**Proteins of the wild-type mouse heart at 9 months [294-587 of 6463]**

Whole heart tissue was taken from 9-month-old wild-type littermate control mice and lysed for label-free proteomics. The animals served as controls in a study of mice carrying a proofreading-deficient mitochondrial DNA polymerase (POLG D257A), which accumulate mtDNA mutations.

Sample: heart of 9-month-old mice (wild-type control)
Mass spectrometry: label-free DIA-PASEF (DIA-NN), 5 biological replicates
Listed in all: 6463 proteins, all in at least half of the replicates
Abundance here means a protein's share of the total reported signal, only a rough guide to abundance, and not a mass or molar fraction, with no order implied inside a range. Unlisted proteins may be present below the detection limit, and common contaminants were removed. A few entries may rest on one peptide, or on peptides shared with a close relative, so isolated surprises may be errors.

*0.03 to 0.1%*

| gene | accession | name |
| --- | --- | --- |
| Ablim1 | Q8K4G5 | Actin-binding LIM protein 1 |
| Acad12 | D3Z7X0 | Acyl-Coenzyme A dehydrogenase family, member 12 |
| Acad8 | Q9D7B6 | Isobutyryl-CoA dehydrogenase, mitochondrial |
| Acad9 | Q8JZN5 | Complex I assembly factor ACAD9, mitochondrial |
| Acot13 | Q9CQR4 | Acyl-coenzyme A thioesterase 13 |
| Actbl2 | Q8BFZ3 | Beta-actin-like protein 2 |
| Adk | P55264 | Adenosine kinase |
| Afg3l2 | Q8JZQ2 | Mitochondrial inner membrane m-AAA protease component AFG3L2 |
| Ak2 | Q9WTP6 | Adenylate kinase 2, mitochondrial |
| Ak3 | Q9WTP7 | GTP:AMP phosphotransferase AK3, mitochondrial |
| Ak4 | Q9WUR9 | Adenylate kinase 4, mitochondrial |
| Akr1b10 | Q8BIV6 | aldose reductase |
| Anxa5 | P48036 | Annexin A5 |
| Apoo | Q9DCZ4 | MICOS complex subunit Mic26 |
| Apool | Q78IK4 | MICOS complex subunit Mic27 |
| Bckdha | P50136 | 2-oxoisovalerate dehydrogenase subunit alpha, mitochondrial |
| Bphl | Q8R164 | Serine hydrolase BPHL |
| Ca2 | P00920 | Carbonic anhydrase 2 |
| Calm3 | P0DP28 | Calmodulin-3 |
| Calr | P14211 | Calreticulin |
| Canx | P35564 | Calnexin |
| Cat | P24270 | Catalase |
| Cavin2 | Q63918 | Caveolae-associated protein 2 |
| Cdh13 | Q9WTR5 | Cadherin-13 |
| Ces1d | Q8VCT4 | Carboxylesterase 1D |
| Chchd3 | Q9CRB9 | MICOS complex subunit Mic19 |
| Coq10a | A0A1W2P7G5 | Coenzyme Q-binding protein COQ10 homolog B, mitochondrial |
| Coq6 | Q8R1S0 | Ubiquinone biosynthesis monooxygenase COQ6, mitochondrial |
| Cox6a2 | P43023 | Cytochrome c oxidase subunit 6A2, mitochondrial |
| Cox7a2 | P48771 | Cytochrome c oxidase subunit 7A2, mitochondrial |
| Cp | Q61147 | Ceruloplasmin |
| Ctnna1 | P26231 | Catenin alpha-1 |
| Ctsd | P18242 | Cathepsin D |
| Dbi | P31786 | Acyl-CoA-binding protein |
| Dbt | P53395 | Lipoamide acyltransferase component of branched-chain alpha-keto acid dehydrogenase complex, mitochondrial |
| Dglucy | Q8BH86 | D-glutamate cyclase, mitochondrial |
| Dnm1l | Q8K1M6 | Dynamin-1-like protein |
| Dpysl2 | O08553 | Dihydropyrimidinase-related protein 2 |
| Eef1g | Q9D8N0 | Elongation factor 1-gamma |
| Ehd1 | Q9WVK4 | EH domain-containing protein 1 |
| Eif4a1 | P60843 | Eukaryotic initiation factor 4A-I |
| Eprs1 | Q8CGC7 | Bifunctional glutamate/proline--tRNA ligase |
| Fgb | Q8K0E8 | Fibrinogen beta chain |
| Fgg | Q8VCM7 | Fibrinogen gamma chain |
| Fhl2 | O70433 | Four and a half LIM domains protein 2 |
| Fn1 | P11276 | Fibronectin |
| Gdi2 | Q61598 | Rab GDP dissociation inhibitor beta |
| Gfm1 | Q8K0D5 | Elongation factor G, mitochondrial |
| Gja1 | P23242 | Gap junction alpha-1 protein |
| Glo1 | Q9CPU0 | Lactoylglutathione lyase |
| Gsta4 | P24472 | Glutathione S-transferase A4 |
| Gstm2 | P15626 | Glutathione S-transferase Mu 2 |
| Gstp1 | P19157 | Glutathione S-transferase P 1 |
| Gys1 | Q9Z1E4 | Glycogen [starch] synthase, muscle |
| Gys2 | Q8VCB3 | Glycogen [starch] synthase, liver |
| H1-4 | P43274 | Histone H1.4 |
| H3-5/H3c1/H3c2/… | P02301 | Histone H3.3C |
| Hibadh | Q99L13 | 3-hydroxyisobutyrate dehydrogenase, mitochondrial |
| Hint1 | P70349 | Adenosine 5'-monophosphoramidase HINT1 |
| Hint2 | Q9D0S9 | Adenosine 5'-monophosphoramidase HINT2 |
| Hk1 | P17710 | Hexokinase-1 |
| Hnrnpa2b1 | O88569 | Heterogeneous nuclear ribonucleoproteins A2/B1 |
| Hsp90aa1 | P07901 | Heat shock protein HSP 90-alpha |
| Hsp90b1 | P08113 | Endoplasmin |
| Ighm | P01872 | Immunoglobulin heavy constant mu |
| Itgb1 | P09055 | Integrin beta-1 |
| Kyat3 | Q71RI9 | Kynurenine--oxoglutarate transaminase 3 |
| Letm1 | Q9Z2I0 | Mitochondrial proton/calcium exchanger protein |
| Maob | Q8BW75 | Amine oxidase [flavin-containing] B |
| Me3 | Q8BMF3 | NADP-dependent malic enzyme, mitochondrial |
| Mgst3 | Q9CPU4 | Glutathione S-transferase 3, mitochondrial |
| Mif | P34884 | Macrophage migration inhibitory factor |
| Mmut | P16332 | Methylmalonyl-CoA mutase, mitochondrial |
| Mpc2 | Q9D023 | Mitochondrial pyruvate carrier 2 |
| Mt-Cyb | P00158 | Cytochrome b |
| Mtatp8 | P03930 | ATP synthase F(0) complex subunit 8 |
| Mtch2 | Q791V5 | Mitochondrial carrier homolog 2 |
| Mtco1 | P00397 | Cytochrome c oxidase subunit 1 |
| Mtfp1 | Q9CRB8 | Mitochondrial fission process protein 1 |
| Myh4 | Q5SX39 | Myosin-4 |
| Nampt | Q99KQ4 | Nicotinamide phosphoribosyltransferase |
| Ndufa5 | Q9CPP6 | NADH dehydrogenase [ubiquinone] 1 alpha subcomplex subunit 5 |
| Ndufa6 | Q9CQZ5 | NADH dehydrogenase [ubiquinone] 1 alpha subcomplex subunit 6 |
| Ndufb3 | Q9CQZ6 | NADH dehydrogenase [ubiquinone] 1 beta subcomplex subunit 3 |
| Npepps | Q11011 | Puromycin-sensitive aminopeptidase |
| Oat | P29758 | Ornithine aminotransferase, mitochondrial |
| Obscn | A2AAJ9 | Obscurin |
| P4hb | P09103 | Protein disulfide-isomerase |
| Park7 | Q99LX0 | Parkinson disease protein 7 homolog |
| Pc | Q05920 | Pyruvate carboxylase, mitochondrial |
| Pdcl3 | Q8BVF2 | Phosducin-like protein 3 |
| Pdia3 | P27773 | Protein disulfide-isomerase A3 |
| Pgam1 | Q9DBJ1 | Phosphoglycerate mutase 1 |
| Pkp2 | Q9CQ73 | Plakophilin-2 |
| Plin3 | Q9DBG5 | Perilipin-3 |
| Plin4 | O88492 | Perilipin-4 |
| Ppa2 | Q91VM9 | Inorganic pyrophosphatase 2, mitochondrial |
| Ppp2r1a | Q76MZ3 | Serine/threonine-protein phosphatase 2A 65 kDa regulatory subunit A alpha isoform |
| Ptgr2 | Q8VDQ1 | Prostaglandin reductase 2 |
| Ran | P62827 | GTP-binding nuclear protein Ran |
| Rps3 | P62908 | Small ribosomal subunit protein uS3 |
| Rps4x | P62702 | Small ribosomal subunit protein eS4 |
| Rps9 | Q6ZWN5 | Small ribosomal subunit protein uS4 |
| Scp2 | P32020 | Sterol carrier protein 2 |
| Sdhc | Q9CZB0 | Succinate dehydrogenase cytochrome b560 subunit, mitochondrial |
| Slc25a31 | Q3V132 | ADP/ATP translocase 4 |
| Slc4a1 | P04919 | Band 3 anion transport protein |
| Smyd1 | P97443 | Histone-lysine N-methyltransferase Smyd1 |
| Sorbs1 | Q62417 | Sorbin and SH3 domain-containing protein 1 |
| Sorbs2 | Q3UTJ2 | Sorbin and SH3 domain-containing protein 2 |
| Speg | Q62407 | Striated muscle-specific serine/threonine-protein kinase |
| Spr | Q64105 | Sepiapterin reductase |
| Spta1 | P08032 | Spectrin alpha chain, erythrocytic 1 |
| Sptb | P15508 | Spectrin beta chain, erythrocytic |
| Stip1 | Q60864 | Stress-induced-phosphoprotein 1 |
| Suclg2 | Q9Z2I8 | Succinate--CoA ligase [GDP-forming] subunit beta, mitochondrial |
| Tgm2 | P21981 | Protein-glutamine gamma-glutamyltransferase 2 |
| Timm44 | O35857 | Mitochondrial import inner membrane translocase subunit TIM44 |
| Tln1 | P26039 | Talin-1 |
| Tns1 | E9Q0S6 | Tensin-1 |
| Txn | P10639 | Thioredoxin |
| Uba1 | Q02053 | Ubiquitin-like modifier-activating enzyme 1 |
| Ube2l3 | P68037 | Ubiquitin-conjugating enzyme E2 L3 |
| Wdr1 | O88342 | WD repeat-containing protein 1 |
| Xirp1 | O70373 | Xin actin-binding repeat-containing protein 1 |
| Ywhaz | P63101 | 14-3-3 protein zeta/delta |

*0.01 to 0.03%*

| symbol | protein id | protein name |
| --- | --- | --- |
| Abat | P61922 | 4-aminobutyrate aminotransferase, mitochondrial |
| Abcb8 | Q9CXJ4 | Mitochondrial potassium channel ATP-binding subunit |
| Acacb | E9Q4Z2 | Acetyl-CoA carboxylase 2 |
| Acad11 | Q80XL6 | Acyl-CoA dehydrogenase family member 11 |
| Acadsb | Q9DBL1 | Short/branched chain specific acyl-CoA dehydrogenase, mitochondrial |
| Aco1 | P28271 | Cytoplasmic aconitate hydratase |
| Acox1 | Q9R0H0 | Peroxisomal acyl-coenzyme A oxidase 1 |
| Acsf3 | Q3URE1 | Malonate--CoA ligase ACSF3, mitochondrial |
| Acsl6 | Q91WC3 | Long-chain-fatty-acid--CoA ligase 6 |
| Acyp2 | P56375 | Acylphosphatase-2 |
| Adipoq | Q60994 | Adiponectin |
| Ahcy | P50247 | Adenosylhomocysteinase |
| Aldh5a1 | Q8BWF0 | Succinate-semialdehyde dehydrogenase, mitochondrial |
| Ank1 | Q02357 | Ankyrin-1 |
| Apoa2 | P09813 | Apolipoprotein A-II |
| Art3 | Q8R2G4 | Ecto-ADP-ribosyltransferase 3 |
| Atic | Q9CWJ9 | Bifunctional purine biosynthesis protein ATIC |
| Atp1a2 | Q6PIE5 | Sodium/potassium-transporting ATPase subunit alpha-2 |
| Atp5f1d | Q9D3D9 | ATP synthase F(1) complex subunit delta, mitochondrial |
| Atp5mj | P56379 | ATP synthase F(0) complex subunit j, mitochondrial |
| Atp5mk | Q78IK2 | ATP synthase F(0) complex subunit k, mitochondrial |
| Bckdhb | Q6P3A8 | 2-oxoisovalerate dehydrogenase subunit beta, mitochondrial |
| Blvrb | Q923D2 | Flavin reductase (NADPH) |
| Cacna2d1 | O08532 | Voltage-dependent calcium channel subunit alpha-2/delta-1 |
| Calu | O35887 | Calumenin |
| Cand2 | Q6ZQ73 | Cullin-associated NEDD8-dissociated protein 2 |
| Capn2 | O08529 | Calpain-2 catalytic subunit |
| Capzb | P47757 | F-actin-capping protein subunit beta |
| Cav1 | P49817 | Caveolin-1 |
| Cbr1 | P48758 | Carbonyl reductase [NADPH] 1 |
| Cct3 | P80318 | T-complex protein 1 subunit gamma |
| Cct8 | P42932 | T-complex protein 1 subunit theta |
| Ces1c | P23953 | Carboxylesterase 1C |
| Ckb | Q04447 | Creatine kinase B-type |
| Clip1 | Q922J3 | CAP-Gly domain-containing linker protein 1 |
| Clu | Q06890 | Clusterin |
| Cluh | Q5SW19 | Clustered mitochondria protein homolog |
| Cmya5 | Q70KF4 | Cardiomyopathy-associated protein 5 |
| Col15a1 | O35206 | Collagen alpha-1(XV) chain |
| Col1a2 | Q01149 | Collagen alpha-2(I) chain |
| Col6a6 | Q8C6K9 | Collagen alpha-6(VI) chain |
| Ctnnb1 | Q02248 | Catenin beta-1 |
| Ctsb | P10605 | Cathepsin B |
| Cyb5r3 | Q9DCN2 | NADH-cytochrome b5 reductase 3 |
| Dag1 | Q62165 | Dystroglycan 1 |
| Dars1 | Q922B2 | Aspartate--tRNA ligase, cytoplasmic |
| Ddb1 | Q3U1J4 | DNA damage-binding protein 1 |
| Ddt | O35215 | D-dopachrome decarboxylase |
| Ddx39b | Q9Z1N5 | Spliceosome RNA helicase Ddx39b |
| Dnaja3 | Q99M87 | DnaJ homolog subfamily A member 3, mitochondrial |
| Dnpep | Q9Z2W0 | Aspartyl aminopeptidase |
| Dysf | Q9ESD7 | Dysferlin |
| Eci2 | Q9WUR2 | Enoyl-CoA delta isomerase 2 |
| Eef1d | P57776 | Elongation factor 1-delta |
| Ehd4 | Q9EQP2 | EH domain-containing protein 4 |
| Eif3a | P23116 | Eukaryotic translation initiation factor 3 subunit A |
| Eif4g1 | Q6NZJ6 | Eukaryotic translation initiation factor 4 gamma 1 |
| Eif5a | P63242 | Eukaryotic translation initiation factor 5A-1 |
| Esd | Q9R0P3 | S-formylglutathione hydrolase |
| Fabp5 | Q05816 | Fatty acid-binding protein 5 |
| Fahd2a | Q3TC72 | Oxaloacetate tautomerase Fahd2a, mitochondrial |
| Fbn1 | Q61554 | Fibrillin-1 |
| Fech | P22315 | Ferrochelatase, mitochondrial |
| Fkbp3 | Q62446 | Peptidyl-prolyl cis-trans isomerase FKBP3 |
| Fkbp4 | P30416 | Peptidyl-prolyl cis-trans isomerase FKBP4 |
| Flnb | Q80X90 | Filamin-B |
| Ftl1 | P29391 | Ferritin light chain 1 |
| Gbe1 | Q9D6Y9 | 1,4-alpha-glucan-branching enzyme |
| Gcdh | Q60759 | Glutaryl-CoA dehydrogenase, mitochondrial |
| Glod4 | Q9CPV4 | Glyoxalase domain-containing protein 4 |
| Gmpr | Q9DCZ1 | GMP reductase 1 |
| Gnai2 | P08752 | Guanine nucleotide-binding protein G(i) subunit alpha-2 |
| Gpc1 | Q9QZF2 | Glypican-1 |
| Gpd1 | P13707 | Glycerol-3-phosphate dehydrogenase [NAD(+)], cytoplasmic |
| Grhpr | Q91Z53 | Glyoxylate reductase/hydroxypyruvate reductase |
| H1-2 | P15864 | Histone H1.2 |
| Hhatl | Q9D1G3 | Protein-cysteine N-palmitoyltransferase HHAT-like protein |
| Hmgb1 | P63158 | High mobility group protein B1 |
| Hnrnpk | P61979 | Heterogeneous nuclear ribonucleoprotein K |
| Hnrnpu | Q8VEK3 | Heterogeneous nuclear ribonucleoprotein U |
| Hsd17b4 | P51660 | Peroxisomal multifunctional enzyme type 2 |
| Hsd17b8 | P50171 | (3R)-3-hydroxyacyl-CoA dehydrogenase |
| Hspa4 | Q61316 | Heat shock 70 kDa protein 4 |
| Hspb8 | Q9JK92 | Heat shock protein beta-8 |
| Iars1 | Q8BU30 | Isoleucine--tRNA ligase, cytoplasmic |
| Idh1 | O88844 | Isocitrate dehydrogenase [NADP] cytoplasmic |
| Ighg3 | A0A1Y7VJN6 | Immunoglobulin heavy constant gamma 3 |
| Itga7 | Q61738 | Integrin alpha-7 |
| Jph2 | Q9ET78 | Junctophilin-2 |
| Jup | Q02257 | Junction plakoglobin |
| Kgd4 | Q9CQX8 | Alpha-ketoglutarate dehydrogenase component 4 |
| Kng1 | O08677 | Kininogen-1 |
| Kpnb1 | P70168 | Importin subunit beta-1 |
| Lap3 | Q9CPY7 | Cytosol aminopeptidase |
| Lnpep | Q8C129 | Leucyl-cystinyl aminopeptidase |
| Lum | P51885 | Lumican |
| Map4 | P27546 | Microtubule-associated protein 4 |
| Mapt | P10637 | Microtubule-associated protein tau |
| Me1 | P06801 | NADP-dependent malic enzyme |
| Mlycd | Q99J39 | Malonyl-CoA decarboxylase, mitochondrial |
| Mpc1 | P63030 | Mitochondrial pyruvate carrier 1 |
| Mpi | Q924M7 | Mannose-6-phosphate isomerase |
| mt-Nd3 | P03899 | NADH-ubiquinone oxidoreductase chain 3 |
| Mtx2 | O88441 | Metaxin-2 |
| Myh11 | O08638 | Myosin-11 |
| Myh7 | Q91Z83 | Myosin-7 |
| Myl6 | Q60605 | Myosin light polypeptide 6 |
| Myo1c | Q9WTI7 | Unconventional myosin-Ic |
| Myot | Q9JIF9 | Myotilin |
| Naca | P70670 | Nascent polypeptide-associated complex subunit alpha, muscle-specific form |
| Nceh1 | Q8BLF1 | Neutral cholesterol ester hydrolase 1 |
| Ncl | P09405 | Nucleolin |
| Ndufa11 | Q9D8B4 | NADH dehydrogenase [ubiquinone] 1 alpha subcomplex subunit 11 |
| Ndufa3 | Q9CQ91 | NADH dehydrogenase [ubiquinone] 1 alpha subcomplex subunit 3 |
| Ndufb11 | O09111 | NADH dehydrogenase [ubiquinone] 1 beta subcomplex subunit 11, mitochondrial |
| Ndufb7 | Q9CR61 | NADH dehydrogenase [ubiquinone] 1 beta subcomplex subunit 7 |
| Nebl | Q9DC07 | LIM zinc-binding domain-containing Nebulette |
| Nexn | Q7TPW1 | Nexilin |
| Ociad1 | Q9CRD0 | OCIA domain-containing protein 1 |
| Oplah | Q8K010 | 5-oxoprolinase |
| Pdcd6ip | Q9WU78 | Programmed cell death 6-interacting protein |
| Pdk1 | Q8BFP9 | [Pyruvate dehydrogenase (acetyl-transferring)] kinase isozyme 1, mitochondrial |
| Pdlim1 | O70400 | PDZ and LIM domain protein 1 |
| Pfn1 | P62962 | Profilin-1 |
| Pgm5 | Q8BZF8 | Phosphoglucomutase-like protein 5 |
| Pitrm1 | Q8K411 | Presequence protease, mitochondrial |
| Plcd1 | Q8R3B1 | 1-phosphatidylinositol 4,5-bisphosphate phosphodiesterase delta-1 |
| Pmpca | Q9DC61 | Mitochondrial-processing peptidase subunit alpha |
| Ppp1ca | P62137 | Serine/threonine-protein phosphatase PP1-alpha catalytic subunit |
| Ppp1r12b | Q8BG95 | Protein phosphatase 1 regulatory subunit 12B |
| Psmc1 | P62192 | 26S proteasome regulatory subunit 4 |
| Psmc4 | P54775 | 26S proteasome regulatory subunit 6B |
| Psmd1 | Q3TXS7 | 26S proteasome non-ATPase regulatory subunit 1 |
| Psmd2 | Q8VDM4 | 26S proteasome non-ATPase regulatory subunit 2 |
| Psmd3 | P14685 | 26S proteasome non-ATPase regulatory subunit 3 |
| Psme1 | P97371 | Proteasome activator complex subunit 1 |
| Ptgr3 | Q8BGC4 | Prostaglandin reductase-3 |
| Ptpn11 | P35235 | Tyrosine-protein phosphatase non-receptor type 11 |
| Rab10 | P61027 | Ras-related protein Rab-10 |
| Rab11b | P46638 | Ras-related protein Rab-11B |
| Rack1 | P68040 | Small ribosomal subunit protein RACK1 |
| Rnh1 | Q91VI7 | Ribonuclease inhibitor |
| Rpl15 | Q9CZM2 | Large ribosomal subunit protein eL15 |
| Rpl7 | P14148 | Large ribosomal subunit protein uL30 |
| Rps18 | P62270 | Small ribosomal subunit protein uS13 |
| Rps3a | P97351 | Small ribosomal subunit protein eS1 |
| Rtn4ip1 | Q924D0 | NAD(P)H oxidoreductase RTN4IP1, mitochondrial |
| Serpina1b | P22599 | Alpha-1-antitrypsin 1-2 |
| Serpina1e | Q00898 | Alpha-1-antitrypsin 1-5 |
| Serpinc1 | P32261 | Antithrombin-III |
| Serpinh1 | P19324 | Serpin H1 |
| Sgca | P82350 | Alpha-sarcoglycan |
| Sirt5 | Q8K2C6 | NAD-dependent protein deacylase sirtuin-5, mitochondrial |
| Slmap | Q3URD3 | Sarcolemmal membrane-associated protein |
| Sqor | Q9R112 | Sulfide:quinone oxidoreductase, mitochondrial |
| Suox | Q8R086 | Sulfite oxidase, mitochondrial |
| Svil | Q8K4L3 | Supervillin |
| Synpo | Q8CC35 | Synaptopodin |
| Tcp1 | P11983 | T-complex protein 1 subunit alpha |
| Tln2 | Q71LX4 | Talin-2 |
| Tmod1 | P49813 | Tropomodulin-1 |
| Txnrd2 | Q9JLT4 | Thioredoxin reductase 2, mitochondrial |
| Usp5 | P56399 | Ubiquitin carboxyl-terminal hydrolase 5 |
| Usp9x | P70398 | Ubiquitin carboxyl-terminal hydrolase 9X |
| Vapa | Q9WV55 | Vesicle-associated membrane protein-associated protein A |
| Vapb | Q9QY76 | Vesicle-associated membrane protein-associated protein B |
| Vps35 | Q9EQH3 | Vacuolar protein sorting-associated protein 35 |
| Ywhag | P61982 | 14-3-3 protein gamma |